Glutamyl-prolyl-tRNA synthetase (eprs) in Danio rerio [F1QP23]

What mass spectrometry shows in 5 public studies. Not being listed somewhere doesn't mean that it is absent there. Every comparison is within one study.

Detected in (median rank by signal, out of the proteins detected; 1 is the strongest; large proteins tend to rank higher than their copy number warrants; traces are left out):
larva  no. 360 of 3700 (2 studies, 190 to 540)
embryo  no. 570 of 7700 (1 study)
ventricle  no. 720 of 5000 (1 study)
atrium  no. 800 of 5300 (1 study)
larval trunk  no. 860 of 5700 (1 study)